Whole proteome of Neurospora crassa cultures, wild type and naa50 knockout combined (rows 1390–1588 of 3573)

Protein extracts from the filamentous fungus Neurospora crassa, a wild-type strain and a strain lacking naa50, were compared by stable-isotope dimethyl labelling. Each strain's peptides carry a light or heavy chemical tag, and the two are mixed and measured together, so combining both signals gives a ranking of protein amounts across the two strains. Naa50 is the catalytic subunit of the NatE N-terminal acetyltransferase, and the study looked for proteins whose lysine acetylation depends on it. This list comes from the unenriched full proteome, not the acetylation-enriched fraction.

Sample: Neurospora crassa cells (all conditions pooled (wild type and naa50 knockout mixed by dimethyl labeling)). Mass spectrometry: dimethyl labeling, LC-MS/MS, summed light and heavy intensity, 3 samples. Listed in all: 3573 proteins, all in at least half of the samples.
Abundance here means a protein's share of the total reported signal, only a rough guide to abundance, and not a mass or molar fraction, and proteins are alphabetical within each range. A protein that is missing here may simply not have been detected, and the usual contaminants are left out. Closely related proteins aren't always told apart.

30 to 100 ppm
Gene,Description
2E4.130,Regulator of nonsense transcripts 1 homolog
aab-1,CCAAT-binding transcription factor subunit AAB-1
acd-2,Acyl-CoA dehydrogenase
al-3,Geranylgeranyl pyrophosphate synthase
apg-3,Autophagy-related protein 3
app,DUF1881 domain-containing protein
B23G1.100,Arylacetonitrilase
ccr4,CCR4-Not complex 3'-5'-exoribonuclease subunit Ccr4
COQ5,"2-methoxy-6-polyprenyl-1,4-benzoquinol methylase, mitochondrial"
crf3-1,SNF2-family ATP dependent chromatin remodeling factor snf21
ctc-2,FACT complex subunit ctc-2
cul-1,Cullin 1
cyt-18,"Tyrosine--tRNA ligase, mitochondrial"
cyt-2,Holocytochrome-c synthase
cyt-21,Small ribosomal subunit protein bS16m
dbp-8,ATP-dependent RNA helicase dbp-8
erg-3,Delta(14)-sterol reductase
exr-1,5'-3' exoribonuclease 2
gcs-1,Glutamate--cysteine ligase
has-1,ATP-dependent RNA helicase has-1
jip5,WD repeat-containing protein jip5
leu-5,"Leucine--tRNA ligase, mitochondrial"
mdv1,Mitochondrial division protein 1
met-5,Homoserine O-acetyltransferase
met-6,Folylpolyglutamate synthase
mhr1,Large ribosomal subunit protein mL67
mig-10,Short chain dehydrogenase/reductase
mrp20,Large ribosomal subunit protein uL23m
mrp4,Small ribosomal subunit protein uS2m
mrp7,Large ribosomal subunit protein bL27m
mrpl15,Large ribosomal subunit protein mL57
mrpl16,Large ribosomal subunit protein uL16m
mrpl20,Large ribosomal subunit protein mL58
mrpl3,Large ribosomal subunit protein mL44
mrpl33,Large ribosomal subunit protein uL30m
mrpl8,Large ribosomal subunit protein bL17m
mrps17,Small ribosomal subunit protein uS17m
mrps35,Small ribosomal subunit protein mS45
msp-5,Pre-mRNA-splicing factor rse1
NAT10,RNA cytidine acetyltransferase
nca-3,Calcium-transporting ATPase
NCU00095,Tetratricopeptide repeat protein 1
NCU00379,Guanine nucleotide-exchange factor SEC12
NCU00399,Cell wall protein PhiA
NCU00579,"Oxysterol binding protein 1, variant"
NCU00665,Ser/Thr protein phosphatase
NCU00687,Pal1-domain-containing protein
NCU00770,ARM repeat-containing protein
NCU00879,WD domain-containing protein
NCU00984,"von Willebrand domain-containing protein, variant"
NCU01146,Signal sequence receptor alpha chain
NCU01193,Cholesterol oxidase
NCU01524,Ribosome biogenesis protein BRX1
NCU01549,HOOK N-terminal domain-containing protein
NCU01747,Glycerophosphocholine phosphodiesterase Gde1
NCU01795,Zinc finger containing protein
NCU01854,Vacuolar protein-sorting-associated protein 46
NCU01878,Vesicle-mediated transporter
NCU01904,2-deoxy-D-gluconate 3-dehydrogenase
NCU01938,Transcription factor RfeG
NCU02007,Iron-sulfur cluster biosynthesis protein Isd11
NCU02090,Adenine phosphoribosyltransferase
NCU02126,Isovaleryl-CoA dehydrogenase
NCU02218,N-acetyltransferase B complex non catalytic subunit
NCU02227,Acetylornithine deacetylase
NCU02236,Uncharacterized protein
NCU02267,Mitochondrial protein Fmp25
NCU02293,Cytochrome c oxidase subunit 6B-like protein new16
NCU02343,Alpha-L-arabinofuranosidase 2
NCU02351,Chitin synthase regulator 3
NCU02405,Signal recognition particle subunit SRP14
NCU02459,DUF52 domain-containing protein
NCU02572,U5 small nuclear ribonucleoprotein component
NCU02585,Aspartyl-tRNA synthetase
NCU02685,Pre-mRNA splicing helicase
NCU02704,Dihydrolipoamide acetyltransferase component of pyruvate dehydrogenase complex
NCU02734,Citrate lyase beta subunit
NCU02800,Arsenite resistance protein Ars2
NCU02952,Mucin-7
NCU03173,HAD superfamily hydrolase
NCU03177,Sco1
NCU03362,Steroid alpha reductase
NCU03591,ATP-dependent bile acid permease
NCU03634,ABM domain-containing protein
NCU03801,Alkaline phosphatase
NCU03888,DUF500 and SH3 domain-containing protein
NCU03929,Acyl-CoA synthetase
NCU03981,Elongation factor Tu GTP binding domain-containing protein
NCU04003,ERP1 protein
NCU04047,SRP40_C domain-containing protein
NCU04048,A_deaminase domain-containing protein
NCU04113,Uncharacterized protein
NCU04121,AP-1 complex subunit gamma
NCU04130,Acylase ACY 1
NCU04187,Cap binding protein
NCU04252,SNARE docking complex subunit
NCU04264,Extracellular developmental signal biosynthesis protein FluG
NCU04405,Mago nashi protein
NCU04427,MHD domain-containing protein
NCU04470,HD domain-containing protein
NCU04502,Uncharacterized protein
NCU04513,Ubiquitin conjugating enzyme Ubc14
NCU04535,Spindle pole body component
NCU04592,3-oxoacyl-(Acyl-carrier-protein) reductase
NCU04815,Lactoylglutathione lyase
NCU04837,Mitochondrial 2-oxodicarboxylate carrier 1
NCU05027,"Altered inheritance of mitochondria protein 24, mitochondrial"
NCU05291,Polyamine acetyltransferase
NCU05343,"R3H domain-containing protein, variant"
NCU05459,Mitochondrial AAA ATPase
NCU05525,DUF833 domain-containing protein
NCU05683,Dihydroxy-acid dehydratase
NCU05685,MYB DNA-binding domain-containing protein
NCU05752,"Indoleamine 2,3-dioxygenase"
NCU05974,Glycosidase
NCU06039,WD repeat protein
NCU06112,Glutamate decarboxylase
NCU06137,Cytochrome P450 55A2
NCU06200,DUF1682 domain-containing protein
NCU06429,Alpha-actinin
NCU06460,Acid phosphatase
NCU06506,Uncharacterized protein
NCU06518,NADH-cytochrome b5 reductase
NCU06560,HTH APSES-type domain-containing protein
NCU06659,GTP-binding protein
NCU06844,Uncharacterized protein
NCU06877,"CRAL/TRIO domain-containing protein, variant"
NCU06921,mRNA splicing factor
NCU06942,Vacuolar protein sorting-associated protein VPS4
NCU06945,NmrA domain-containing protein
NCU06986,DUF221 domain-containing protein
NCU07011,WD repeat containing protein 36
NCU07173,ADP-ribosylation factor 6
NCU07232,Heat shock protein 30
NCU07263,Carnitine/acyl carnitine carrier
NCU07286,Membrane-associated progesterone receptor component 1
NCU07421,RRM domain-containing protein
NCU07523,"1,3-beta glucanase"
NCU07590,Ser/Thr protein phosphatase
NCU07657,DNA mismatch repair protein HSM3 N-terminal domain-containing protein
NCU07685,Uncharacterized protein
NCU07734,Zinc finger protein gcs1
NCU07864,60S ribosome biogenesis protein Mak11
NCU07904,Short chain dehydrogenase/reductase
NCU07923,CPAF-like PDZ domain-containing protein
NCU07972,Translation machinery associated TMA7
NCU08053,ADF-H domain-containing protein
NCU08167,Aerobactin siderophore biosynthesis protein iucB
NCU08272,Cytochrome b2
NCU08319,"Developmental regulator flbA, variant"
NCU08379,Protein transport protein Sec61 subunit beta
NCU08663,60S ribosomal export protein NMD3
NCU08666,HAD superfamily hydrolase
NCU08779,CBM21 domain-containing protein
NCU08977,Long-chain-alcohol oxidase
NCU09013,UPF0047 domain-containing protein
NCU09175,"GPI-anchored cell wall beta-1,3-endoglucanase EglC"
NCU09536,Reverse transcriptase domain-containing protein
NCU09663,Axe2
NCU09688,AP-1 complex subunit mu
NCU09746,Molybdopterin molybdenumtransferase
NCU09843,WD repeat containing protein 57
NCU09864,2-oxoisovalerate dehydrogenase subunit alpha
NCU09874,Oligopeptide transporter
NCU09992,Serine peptidase
NCU11173,Thiamine-phosphate pyrophosphorylase
NCU11248,Dolichyl-diphosphooligosaccharide--protein glycosyltransferase subunit 2
NCU17030,Heterogeneous nuclear ribonucleoprotein HRP1
nde-1,Mitochondrial NADH dehydrogenase
nma111,Pro-apoptotic serine protease nma111
nop-12,Nucleolar protein 12
npd-2,2-nitropropane dioxygenase family oxidoreductase
nrc-2,Serine/threonine-protein kinase nrc-2
nuo10.4,NADH:ubiquinone oxidoreductase 10.4kD subunit
nuo14.8,NADH-ubiquinone oxidoreductase 14.8 kDa subunit
pacc-1,pH-response transcription factor pacc-1
pcb-2,Proteasome subunit beta type 7
pef-1,EF hand domain-containing protein
prk-2,Protein kinase Yak1
rbg-5,U3 small nucleolar RNA-associated protein 10
rgf1,Rho guanyl nucleotide exchange factor
rkr-1,E3 ubiquitin-protein ligase listerin
rml2,Large ribosomal subunit protein uL2m
rpa-1,Replication protein A subunit
rsm25,Small ribosomal subunit protein mS23
sod-2,"Superoxide dismutase [Mn], mitochondrial"
stk-31,Non-specific serine/threonine protein kinase
ti,Oligosaccharyl transferase STT3 subunit
tim17,Mitochondrial import inner membrane translocase subunit tim17
tim21,Mitochondrial import inner membrane translocase subunit tim21
tim54,Mitochondrial import inner membrane translocase subunit tim54
tim8,Mitochondrial import inner membrane translocase subunit tim8
trx,Thioredoxin
tsn,Recombination hotspot-binding protein
vma-6,V-type proton ATPase subunit d
vma-7,V-type proton ATPase subunit F
vsp-3,Vacuolar-sorting protein snf7
vsp-6,Sorting nexin-41
wsc,Woronin sorting complex protein